Pals1 – Protein PALS1, Mus musculus

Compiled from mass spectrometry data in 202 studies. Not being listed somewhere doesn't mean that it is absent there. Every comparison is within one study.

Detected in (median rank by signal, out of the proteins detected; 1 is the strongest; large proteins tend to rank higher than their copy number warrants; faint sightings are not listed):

glomeruli; no. 560 of 9700 (1 study)
kidney glomerulus; no. 760 of 8800 (1 study)
visceral adipose tissue; no. 1300 of 8700 (1 study)
dentate gyrus; no. 990 of 4700 (1 study)
podocytes; no. 1100 of 5500 (2 studies, 200 to 2000)
subcutaneous adipose tissue; no. 1400 of 8700 (1 study)
glomerulus; no. 1200 of 4200 (5 studies, 580 to 1900)
forebrain; no. 1700 of 7600 (1 study)
GT1-7 cells; no. 1400 of 4200 (1 study)
B16-F10 cells; no. 1900 of 7400 (1 study)
lung; no. 1700 of 5700 (18 studies, middle half 1100 to 2100)
retina; no. 1800 of 5900 (6 studies, 350 to 4400)
cortical GFP-negative cells; no. 1600 of 4700 (1 study)
colon epithelial cells; no. 2000 of 6800 (3 studies, 2000 to 2900)
skeletal muscle; no. 2300 of 7500 (2 studies, 220 to 4400)
embryonic cerebral cortex; no. 2000 of 5300 (1 study)
embryo head; no. 2300 of 7400 (1 study)
neural retina; no. 2300 of 6200 (2 studies, 2300 to 2400)
spermatocytes; no. 2500 of 7000 (1 study)
brain endothelial cells; no. 2100 of 4900 (4 studies, 1700 to 2700)
small intestine epithelium; no. 2100 of 4900 (1 study)
kidney; no. 2300 of 5700 (19 studies, middle half 1600 to 2600)
testis; no. 3000 of 8900 (2 studies, 1000 to 4900)
spermatogonia; no. 2700 of 7300 (1 study)
brown adipose tissue; no. 2600 of 7000 (2 studies, 1700 to 3600)
anterior presomitic mesoderm; no. 2800 of 7500 (1 study)
spinal cord neural stem cells; no. 2400 of 5400 (1 study)
somites; no. 2900 of 7500 (1 study)
MIN6 cells; no. 3000 of 8300 (1 study)
lung fibroblasts; no. 2800 of 7100 (1 study)
lung tumor; no. 2500 of 5500 (1 study)
thalamus; no. 3200 of 8800 (1 study)
intestine; no. 3000 of 7600 (3 studies, 1900 to 4800)
colon epithelium (Mus musculus with Citrobacter rodentium); no. 2800 of 6300 (1 study)
small cell lung cancer cells; no. 2700 of 5700 (1 study)
posterior presomitic mesoderm; no. 3100 of 7400 (1 study)
small intestine; no. 2800 of 6000 (2 studies, 2500 to 3000)
mIMCD-3 cells; no. 2600 of 5100 (2 studies, 2600 to 2700)
brain; no. 3000 of 6300 (20 studies, middle half 2700 to 3700)
pancreatic cancer cells; no. 3200 of 7100 (1 study)
cortical cultures; no. 2500 of 4200 (1 study)
E0771 cells; no. 3000 of 6000 (1 study)
cerebral cortex; no. 3200 of 6600 (5 studies, 2900 to 3800)
retinal progenitor cells; no. 2700 of 4700 (1 study)
kidney medullary cells; no. 2600 of 4200 (1 study)
MEF cells; no. 2900 of 5100 (1 study)
embryo; no. 3000 of 5700 (1 study)
striatum; no. 3300 of 6500 (5 studies, 3000 to 4000)
pancreatic cancer organoids; no. 2900 of 5100 (1 study)
LM3 cells; no. 3100 of 5800 (1 study)
astrocytes; no. 3400 of 6800 (2 studies, 3400 to 3500)
sperm; no. 2700 of 4200 (1 study)
kidney tubules; no. 3200 of 6100 (2 studies, 3100 to 3400)
hepatocytes; no. 3400 of 6600 (3 studies, 2500 to 3600)
head; no. 3200 of 5800 (1 study)
late 2-cell embryo; no. 3000 of 5200 (2 studies, 2700 to 3400)
gastric epithelial cells; no. 2800 of 4400 (1 study)
frontal cortex; no. 3100 of 5400 (2 studies, 2600 to 3600)
hypothalamus; no. 3500 of 6700 (4 studies, 2800 to 3900)
sciatic nerve; no. 3600 of 7000 (3 studies, 3600 to 4000)
hippocampus; no. 3500 of 6600 (10 studies, middle half 3100 to 3900)
lung adenocarcinoma cells; no. 3200 of 5500 (1 study)
heart left ventricle; no. 3100 of 5100 (1 study)
dorsal root ganglion; no. 4100 of 8800 (2 studies, 2800 to 5400)
cardiac outflow tract; no. 3500 of 6200 (1 study)
liver; no. 3500 of 6400 (16 studies, middle half 3200 to 4100)
NIH-3T3 cells; no. 3700 of 6800 (2 studies)
hippocampal neurons; no. 3800 of 7300 (2 studies, 2300 to 5400)
embryonic fibroblasts; no. 3800 of 7300 (8 studies, middle half 3600 to 4400)
nucleus accumbens; no. 3300 of 5400 (1 study)
mini-oocytes; no. 3500 of 6000 (1 study)
prefrontal cortex; no. 3600 of 6200 (3 studies, 3400 to 3600)
liver sinusoidal endothelial cells; no. 3800 of 6500 (1 study)
Th2 cells; no. 4000 of 7200 (1 study)
pericytes; no. 3300 of 5000 (1 study)
midbrain; no. 3400 of 5100 (1 study)
large intestine; no. 4200 of 7300 (1 study)
cerebellum; no. 4100 of 6900 (3 studies, 3300 to 4700)
pancreatic epithelial cells; no. 3600 of 5400 (1 study)
diaphragm; no. 3900 of 6100 (1 study)
muscle stem cells; no. 4100 of 6900 (1 study)
microglia; no. 4000 of 6400 (2 studies, 2200 to 5800)
intestinal epithelial cells; no. 4300 of 7300 (1 study)
spinal cord stem cell cultures; no. 4400 of 7700 (1 study)
hepatoma cells; no. 4700 of 8600 (1 study)
cancer-associated fibroblasts; no. 3800 of 5500 (1 study)
gonadal adipose tissue; no. 4200 of 6400 (1 study)
ileum; no. 4100 of 6100 (1 study)
embryonic stem cells; no. 4200 of 6400 (3 studies, 2200 to 4800)
stomach; no. 4600 of 7700 (3 studies, 4200 to 5400)
epididymal white adipose tissue; no. 4200 of 6200 (3 studies, 2800 to 4400)
C2C12 cells; no. 4600 of 7200 (1 study)
round spermatids; no. 4500 of 7000 (1 study)
neural progenitor cells; no. 4300 of 6300 (1 study)
subcutaneous white adipose tissue; no. 4300 of 6100 (1 study)
ovary; no. 5000 of 7900 (1 study)
thoracic aorta; no. 5300 of 7900 (1 study)
cortical neurons; no. 5500 of 8600 (1 study)
Hepa 1-6 cells; no. 5300 of 7800 (1 study)
colon; no. 5900 of 9400 (2 studies, 5600 to 6200)
fibroblasts; no. 5500 of 7900 (1 study)
pancreas; no. 5500 of 7900 (1 study)

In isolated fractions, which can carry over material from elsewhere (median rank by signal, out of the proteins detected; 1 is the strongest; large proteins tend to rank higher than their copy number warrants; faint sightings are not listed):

lung, integral membranes; no. 510 of 2200 (1 study)
kidney, integral membranes; no. 510 of 1700 (1 study)
lung, nuclear extract; no. 1200 of 7400 (1 study)
lung, extracellular vesicles; no. 790 of 2600 (1 study)
kidney, nuclear extract; no. 1900 of 7200 (1 study)
cerebral cortex, synaptoneurosomes; no. 2300 of 8600 (1 study)

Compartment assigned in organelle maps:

plasma membrane; E14TG2a cells
actin-binding proteins (UniProt gives Golgi and cell membrane); cortical neurons

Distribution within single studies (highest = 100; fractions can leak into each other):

podocytes 100, mesangial cells 2, glomerular endothelial cells 2
kidney 100, lung 65
kidney 100, brain 58, liver 48
lung 100, kidney 73, small intestine 65, brain 41, down to stomach 29
sciatic nerve 100, dorsal spinal cord 96, dorsal root ganglion 49, paw skin 23
fractions of neural stem cells: nucleus 100, whole 27, cytosol 21
septum 100, tectum 93, striatum 73, cerebellum 66, down to olfactory bulb 38
fractions of 4T1 cells: large extracellular vesicles 100, 2800 g pellet 63, small extracellular vesicles 56, blebbisomes 47, down to motile vesicles 32

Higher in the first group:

DSS colitis day 80 vs healthy — decellularized extracellular matrix of colon from mice — 2.2x (n=5)
ZNG1 mutant vs wild type, both with Beng50 — cultured mouse cells with mutant ZNG1 vs cultured mouse cells with wild-type ZNG1 — 1.9x (n=4)
24 h 2D culture of primary hepatocytes vs whole liver — primary hepatocytes isolated from liver of adult male C57BL/6NTac mice and 2D-cultured vs liver of adult male C57BL/6NTac mice — 3x (n=8)
round spermatids vs late diplotene spermatocytes — sorted male germ cells from mouse testis — 9.9x (n=3)

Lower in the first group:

anti-THSD7A IgG vs control IgG, in wild-type mice — isolated glomeruli of mice — 2.1x (n=7)
bleomycin-induced fibrosis at day 28 vs healthy day 0 — lung tissue of mice — 1.6x (n=4)
bleomycin vs saline, in Vcan heterozygous mice — lung tissue of mice — 5x (n=3)
bleomycin (21 days) vs PBS, in wild type — lung of adult C57BL/6J mice — 1.4x (n=3)
morula vs 8-cell embryo — mouse oocytes and preimplantation embryos — 1.7x (n=3)
early diplotene vs late pachytene spermatocytes — sorted male germ cells from mouse testis — 8.9x (n=3)
8 weeks vs 4 weeks of age — spleen of C57BL/6J mice — 3.2x (n=10)

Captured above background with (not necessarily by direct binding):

PROX1 pull-down vs control IgG — anti-PROX1 and control IgG chromatin pull-downs from crosslinked nuclear extracts of liver of adult C57BL/6N mice — quantified only in PROX1 (n=4)
BMAL1 pull-down vs control IgG — anti-BMAL1, anti-CLOCK and control IgG chromatin pull-downs from crosslinked nuclear extracts of lung of adult C57BL/6N mice — 2.4x (n=4)
3XFLAG-YAP pull-down vs 3XFLAG-Ruby pull-down — anti-FLAG pull-downs from conditionally immortalized mouse podocytes (hsMPs) expressing 3XFLAG-tagged protein — quantified only in YAP bait (n=5)
3XFLAG-TAZ pull-down vs 3XFLAG-Ruby pull-down — anti-FLAG pull-downs from conditionally immortalized mouse podocytes (hsMPs) expressing 3XFLAG-tagged protein — quantified only in TAZ bait (n=5)

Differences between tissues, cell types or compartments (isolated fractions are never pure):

MoVes vs large EVs — extracellular vesicles from mouse 4T1 breast cancer cells — 3.6x lower (n=3)
isolated brain endothelial cells vs full brain tissue — Mus musculus — 1.6x higher (n=4)
GFP-positive interneurons vs GFP-negative cells, both sham — Mus musculus — 1.8x lower (n=6)
dorsal spinal cord vs dorsal root ganglia — Mus musculus — 2x higher (n=6)
kidney vs brain — Mus musculus — 1.7x higher (n=2)
kidney vs liver, ZT4 — Mus musculus nuclear extract — 2.8x higher (n=3)
kidney vs liver, ZT7 — Mus musculus nuclear extract — 2.1x higher (n=3)
kidney vs liver, ZT10 — Mus musculus nuclear extract — 2.2x higher (n=3)
lung vs kidney — Mus musculus — 1.8x lower (n=3)
lung vs liver, ZT7 — Mus musculus nuclear extract — 3.9x higher (n=3)
lung vs liver, ZT10 — Mus musculus nuclear extract — 6.8x higher (n=3)
nucleus vs whole cell input — mouse neural stem cells — 3.7x higher (n=4)
nucleus vs cytosol — mouse neural stem cells — 4.5x higher (n=4)
podocytes vs endothelial cells — Mus musculus — 50x higher (n=5)
outer nuclear layer vs photoreceptor segments, in control mice — Mus musculus — 2.3x higher (n=6)

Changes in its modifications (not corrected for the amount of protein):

Y528 phosphotyrosine (Q9JLB2): Fgfr2 lacking exon 18 vs full-length Fgfr2 — mouse NMuMG mammary epithelial cells stably expressing the indicated construct — 2.2x higher (n=3)